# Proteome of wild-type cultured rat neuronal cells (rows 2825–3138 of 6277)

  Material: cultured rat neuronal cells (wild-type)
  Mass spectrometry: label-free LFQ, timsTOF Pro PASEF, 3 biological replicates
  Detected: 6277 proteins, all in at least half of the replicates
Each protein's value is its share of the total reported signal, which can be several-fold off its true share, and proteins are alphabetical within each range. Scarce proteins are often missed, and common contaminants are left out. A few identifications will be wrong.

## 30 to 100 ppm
gene	name
Abcb7	Iron-sulfur clusters transporter ABCB7, mitochondrial
Acbd6	Acyl-CoA-binding domain-containing protein 6
Acot2/Acot1	Acyl-coenzyme A thioesterase 2, mitochondrial
Acp5	Tartrate-resistant acid phosphatase type 5
Adnp	Activity-dependent neuroprotector homeobox protein
Alg9	Mannosyltransferase
Amfr	E3 ubiquitin-protein ligase AMFR
Anapc4	Anaphase-promoting complex subunit 4
Anapc5	Anaphase-promoting complex subunit 5
Ap3s1	Adaptor related protein complex 3 subunit sigma 1
Arfgef3	ARFGEF family member 3
Arfip2	Arfaptin-2
Arglu1	Arginine and glutamate-rich protein 1
Arhgap17	Rho GTPase-activating protein 17
Arhgap5	Rho GTPase-activating protein 5
Arhgef7	Rho guanine nucleotide exchange factor 7
Armc8	Armadillo repeat-containing protein 8
Arrb2	Beta-arrestin-2
Arsa	Arylsulfatase A
Asmtl	Acetylserotonin O-methyltransferase-like
Atp2c1	Calcium-transporting ATPase type 2C member 1
Atrx	Transcriptional regulator ATRX
Bag1	BAG family molecular chaperone regulator 1
Bcas2	Pre-mRNA-splicing factor SPF27
Bet1	BET1 homolog
Bmp1	Metalloendopeptidase
Bnip1	Vesicle transport protein SEC20
Bnip2	BCL2 interacting protein 2
Camk1	Calcium/calmodulin-dependent protein kinase type 1
Camsap2	Calmodulin-regulated spectrin-associated protein 2
Cant1	Soluble calcium-activated nucleotidase 1
Cbx5	Cbx5 protein
Ccdc43	Coiled-coil domain-containing protein 43
Ccz1	CCZ1 homolog, vacuolar protein trafficking and biogenesis associated
Cd99	Cd99 protein
Cdk7	Cyclin-dependent kinase 7
Cdk9	Cyclin-dependent kinase 9
Cep170	Centrosomal protein 170
Cers4	Ceramide synthase 4
Cfdp1	Craniofacial development protein 1
Cggbp1	CGG triplet repeat binding protein 1
Chmp3	Charged multivesicular body protein 3
Cluh	Clustered mitochondria protein homolog
Cnot10	CCR4-NOT transcription complex subunit 10
Cnot7	
Cnpy4	Canopy 4 homolog (Zebrafish)
Cntnap1	Contactin-associated protein 1
Cobll1	Cordon-bleu WH2 repeat protein-like 1
Cog3	Conserved oligomeric Golgi complex subunit 3
Cog7	Conserved oligomeric Golgi complex subunit 7
Col1a2	Collagen alpha-2(I) chain
Commd9	COMM domain containing 9
Cox6a1	Cytochrome c oxidase subunit 6A1, mitochondrial
Crlf3	Cytokine receptor-like factor 3
Cul2	Cullin 2
Dbt	Dihydrolipoamide acetyltransferase component of pyruvate dehydrogenase complex
Ddx21	Nucleolar RNA helicase 2
Ddx24	ATP-dependent RNA helicase
Degs1	Sphingolipid delta(4)-desaturase DES1
Dgat1	Diacylglycerol O-acyltransferase 1
Dhcr24	Delta(24)-sterol reductase
Dhps	Deoxyhypusine synthase
Dhrs7b	Dehydrogenase/reductase SDR family member 7B
Diaph3	Protein diaphanous homolog 3
Dkc1	H/ACA ribonucleoprotein complex subunit DKC1
Dlg1	Disks large homolog 1
Dmtn	Dematin actin binding protein
Dnaaf10	Dynein axonemal assembly factor 10
Dnajb12	DnaJ (Hsp40) homolog, subfamily B, member 12
Dnajc11	
Dpp6	A-type potassium channel modulatory protein DPP6
Dtx3l	E3 ubiquitin-protein ligase
Dut	Deoxyuridine 5'-triphosphate nucleotidohydrolase
Ears2	Nondiscriminating glutamyl-tRNA synthetase EARS2, mitochondrial
Edem3	alpha-1,2-Mannosidase
Egfr	Receptor protein-tyrosine kinase
Eif5a2	Eukaryotic translation initiation factor 5A
Elapor2	Endosome-lysosome associated apoptosis and autophagy regulator family member 2
Elavl3	ELAV-like protein
Elovl5	Very long chain fatty acid elongase 5
Enpp4	bis(5'-adenosyl)-triphosphatase
Epb41l2	Erythrocyte membrane protein band 4.1-like 2
Ermp1	Endoplasmic reticulum metallopeptidase 1
Exoc1	Exocyst complex component 1
Exosc2	Exosome complex component RRP4
Exosc9	Exosome complex component RRP45
Fam8a1	Family with sequence similarity 8, member A1
Fam91a1	Fam91a1 protein
Fbll1	Fibrillarin-like 1
Fbxo3	F-box only protein 3
Fbxo7	F-box only protein 7
Fchsd1	F-BAR and double SH3 domains protein 1
Fkbp11	Peptidyl-prolyl cis-trans isomerase
Fmn1	Formin 1
Fsd1l	Fibronectin type III and SPRY domain containing 1-like
Fxyd6	FXYD domain-containing ion transport regulator 6
Gan	Gigaxonin
Gipc1	PDZ domain-containing protein GIPC1
Glb1	Beta-galactosidase
Glrx2	Glutaredoxin-2, mitochondrial
Glul	Glutamine synthetase
Gmppb	
Gnai1	Guanine nucleotide-binding protein G(i) subunit alpha-1
Gpam	Glycerol-3-phosphate acyltransferase 1, mitochondrial
Gprasp1	G-protein coupled receptor-associated sorting protein 1
Grk2	Beta-adrenergic receptor kinase 1
Grk3	G protein-coupled receptor kinase 3
Grn	Progranulin
Gusb	Beta-glucuronidase
Hexd	Hexosaminidase D
Hmbs	Porphobilinogen deaminase
Hsdl2	Hydroxysteroid dehydrogenase-like protein 2
Hspbp1	Hsp70-binding protein 1
Htatip2	Protein HTATIP2
Ifi35	
Igbp1	Immunoglobulin-binding protein 1
Igf2r	Cation-independent mannose-6-phosphate receptor
Ilkap	Integrin-linked kinase-associated serine/threonine phosphatase 2C
Ipo8	Importin 8
Irf2bpl	Probable E3 ubiquitin-protein ligase IRF2BPL
Itm2b	Integral membrane protein 2B
Itsn2	Intersectin 2
Iws1	Protein IWS1 homolog
Kif3b	Kinesin-like protein
Kpna1	Importin subunit alpha-5
Lgmn	Legumain
Llph	Protein LLP homolog
Lpin1	phosphatidate phosphatase
Lrrc3	Leucine-rich repeat-containing protein 3
Lrrc40	Leucine rich repeat containing 40
Lrrc8a	Volume-regulated anion channel subunit LRRC8A
Ltn1	E3 ubiquitin-protein ligase listerin
Luc7l	
Lyrm7	Complex III assembly factor LYRM7
Lyst	Lysosomal-trafficking regulator
Maged2	Melanoma-associated antigen D1
Map3k20	Mitogen-activated protein kinase kinase kinase 20
Map6	Microtubule-associated protein 6
Mccc1	Methylcrotonoyl-CoA carboxylase subunit alpha, mitochondrial
Mcmbp	Mini-chromosome maintenance complex-binding protein
Mcu	Calcium uniporter protein
Mest	Mesoderm-specific transcript homolog protein
Mettl26	Methyltransferase-like 26
Mfsd5	Molybdate-anion transporter
Micu2	Calcium uptake protein 2, mitochondrial
Mipep	Mitochondrial intermediate peptidase
Mix23	Protein MIX23
Mmgt1	ER membrane protein complex subunit 5
Mmp14	Matrix metalloproteinase-14
Mms19	MMS19 nucleotide excision repair protein
Mmut	Methylmalonyl-CoA mutase, mitochondrial
Mob1a	MOB kinase activator 1A
Mrpl11	Large ribosomal subunit protein uL11m
Mrpl14	Large ribosomal subunit protein uL14m
Mrpl15	Mitochondrial ribosomal protein L15
Mrpl16	Large ribosomal subunit protein uL16m
Mrpl20	
Mrpl22	Large ribosomal subunit protein uL22m
Mrpl38	Large ribosomal subunit protein mL38
Mrpl44	
Mrpl45	Large ribosomal subunit protein mL45
Mrpl53	Large ribosomal subunit protein mL53
Mrps23	Small ribosomal subunit protein mS23
Mrps30	Mitochondrial ribosomal protein S30
Mrps35	Mitochondrial ribosomal protein S35
Mrtfa	Myocardin related transcription factor A
Msto1	Protein misato homolog 1
Mtmr6	Phosphatidylinositol-3,5-bisphosphate 3-phosphatase MTMR6
Mtor	Serine/threonine-protein kinase mTOR
Mvb12a	Multivesicular body subunit 12A
Naprt	Nicotinate phosphoribosyltransferase
Naxd	ATP-dependent (S)-NAD(P)H-hydrate dehydratase
Nbeal1	Neurobeachin-like 1
Ndel1	Nuclear distribution protein nudE-like 1
Nefh	Neurofilament heavy polypeptide
Nek7	Serine/threonine-protein kinase Nek7
Nelfcd	Negative elongation factor complex member C/D
Nmt2	Glycylpeptide N-tetradecanoyltransferase
Nr2c1	Nuclear receptor subfamily 2 group C member 1
Nrp1	Neuropilin-1
Nup58	Nucleoporin p58/p45
Nup98	Nuclear pore complex protein Nup98-Nup96
Ociad1	OCIA domain-containing protein 1
Ormdl3	ORM1-like protein 3
Osbpl11	Oxysterol-binding protein
Osbpl8	Oxysterol-binding protein
Otud4	ubiquitinyl hydrolase 1
Otud6b	ubiquitinyl hydrolase 1
Oxr1	Oxidation resistance protein 1
Pacc1	Proton-activated chloride channel
Pard3	Partitioning defective 3 homolog
Parl	Presenilin-associated rhomboid-like protein, mitochondrial
Parn	Poly(A)-specific ribonuclease PARN
Parvb	Parvin, beta
Pds5a	Sister chromatid cohesion protein PDS5 homolog A
Pds5b	Sister chromatid cohesion protein PDS5 homolog B
Pgpep1	Pyroglutamyl-peptidase 1
Pigt	Phosphatidylinositol glycan anchor biosynthesis, class T
Pik3r4	Phosphoinositide 3-kinase regulatory subunit 4
Pithd1	
Pja2	E3 ubiquitin-protein ligase Praja-2
Pkn1	Serine/threonine-protein kinase N1
Plgrkt	Plasminogen receptor (KT)
Plod1	Procollagen-lysine,2-oxoglutarate 5-dioxygenase 1
Plod2	Procollagen-lysine,2-oxoglutarate 5-dioxygenase 2
Pnpt1	Polyribonucleotide nucleotidyltransferase 1, mitochondrial
Pofut1	GDP-fucose protein O-fucosyltransferase 1
Polr2c	DNA-directed RNA polymerase II subunit RPB3
Ppil4	Peptidyl-prolyl cis-trans isomerase
Ppp6r1	
Prkag1	5'-AMP-activated protein kinase subunit gamma-1
Psmf1	Proteasome inhibitor PI31 subunit
Ptcd3	Small ribosomal subunit protein mS39
Ptk2b	Protein-tyrosine kinase 2-beta
Ptpn6	Tyrosine-protein phosphatase non-receptor type 6
Pum1	Pumilio homolog 1
Qrich1	Glutamine-rich 1
Qtrtd1	Queuine tRNA-ribosyltransferase subunit QTRTD1
Rab11a	Ras-related protein Rab-11A
Rab22a	RAB22A, member RAS oncogene family
Rab9b	small monomeric GTPase
Rabep1	Rab GTPase-binding effector protein 1
Rabggtb	Geranylgeranyl transferase type-2 subunit beta
Rad23a	UV excision repair protein RAD23
Ramac	RNA guanine-7 methyltransferase activating subunit
Ranbp6	Ran-binding protein 6
Raph1	Ras association (RalGDS/AF-6) and pleckstrin homology domains 1
Rbm10	RNA-binding protein 10
Rbm26	RNA-binding protein 26
Rfc3	Replication factor C subunit 3
Ric8a	Chaperone Ric-8A
Rida	2-iminobutanoate/2-iminopropanoate deaminase
Rmdn3	Regulator of microtubule dynamics protein 3
Rnf20	E3 ubiquitin protein ligase
Rprd1a	Regulation of nuclear pre-mRNA domain-containing protein 1A
Rrm2	Ribonucleoside-diphosphate reductase subunit M2
Rtn4ip1	
Rufy1	RUN and FYVE domain-containing protein 1
S100a4	Protein S100-A4
Sardh	Sarcosine dehydrogenase, mitochondrial
Sdf2	Stromal cell derived factor 2
Sec16a	Protein transport protein sec16
Septin10	Septin-10
Septin3	Neuronal-specific septin-3
Serpinb1a	Leukocyte elastase inhibitor A
Sgta	Small glutamine-rich tetratricopeptide repeat-containing protein alpha
Sh3bgrl3	SH3 domain-binding glutamic acid-rich-like protein 3
Slc12a2	Solute carrier family 12 member 2
Slc12a4	Solute carrier family 12 member 4
Slc15a4	Solute carrier family 15 member 4
Slc25a46	Mitochondrial outer membrane protein SLC25A46
Slc2a1	Solute carrier family 2, facilitated glucose transporter member 1
Slc9a6	Sodium/hydrogen exchanger 6
Smad4	Mothers against decapentaplegic homolog 4
Smpd4	Sphingomyelin phosphodiesterase 4
Snrpg	Small nuclear ribonucleoprotein G
Spns1	Protein spinster homolog 1
Sptlc2	Serine palmitoyltransferase 2
Srxn1	Sulfiredoxin-1
Ssu72	RNA polymerase II subunit A C-terminal domain phosphatase SSU72
St8sia3	ST8 alpha-N-acetyl-neuraminide alpha-2,8-sialyltransferase 3
Stard4	StAR-related lipid transfer protein 4
Stx2	Syntaxin-2
Sumo3	Small ubiquitin-related modifier 3
Syngr2	Synaptogyrin-2
Tapbpl	
Tbc1d22b	TBC1 domain family, member 22B
Tbk1	Serine/threonine-protein kinase TBK1
Tbrg4	FAST kinase domain-containing protein 4
Tead1	TEA domain transcription factor 1
Timm21	Mitochondrial import inner membrane translocase subunit Tim21
Tlk2	Tousled-like kinase 2
Tmem214	Transmembrane protein 214
Tmem223	Transmembrane protein 223
Tmem245	Transmembrane protein 245
Tox4/Tox3	TOX high mobility group box family member 4
Tp53bp1	TP53-binding protein 1
Tppp	Tubulin polymerization-promoting protein
Trappc5	Trafficking protein particle complex subunit 5
Trip10	Cdc42-interacting protein 4
Ttc27	Tetratricopeptide repeat protein 27
Ttc9c	Tetratricopeptide repeat protein 9C
Tubg1	Tubulin gamma-1 chain
Tvp23b	Golgi apparatus membrane protein TVP23 homolog
Txndc15	Thioredoxin domain-containing protein 15
U2surp	U2 snRNP-associated SURP domain containing
Uap1l1	UDP-N-acetylhexosamine pyrophosphorylase-like protein 1
Ubap2	Ubiquitin-associated protein 2
Ube2h	Ubiquitin-conjugating enzyme E2 H
Uck2	Uridine-cytidine kinase 2
Uri1	Protein NNX3
Usp10	Ubiquitin carboxyl-terminal hydrolase 10
Usp19	Ubiquitin carboxyl-terminal hydrolase 19
Usp39	Ubiquitin carboxyl-terminal hydrolase 39
Usp4	Ubiquitin carboxyl-terminal hydrolase 4
Vps11	Vacuolar protein sorting-associated protein 11 homolog
Vps18	Vacuolar protein sorting-associated protein 18 homolog
Vps26c	Vacuolar protein sorting-associated protein 26C
Vps39	VPS39 subunit of HOPS complex
Vps52	Vacuolar protein sorting-associated protein 52 homolog
Vrk3	Serine/threonine-protein kinase VRK3
Vti1a	Vesicle transport through interaction with t-SNAREs homolog 1A
Wasl	Actin nucleation-promoting factor WASL
Wbp11	WW domain-binding protein 11
Wdr37	WD repeat-containing protein 37
Wdr47	WD repeat domain 47
Wipi2	WD repeat domain phosphoinositide-interacting protein 2
Wrnip1	ATPase WRNIP1
Ythdc1	YTH domain-containing protein 1
Zc3h4	Zinc finger CCCH-type containing 4
Zfr	Zinc finger RNA-binding protein
Zmym4	Zinc finger MYM-type containing 4
Znf830	Zinc finger protein 830
Zscan21	Zinc finger and SCAN domain containing 21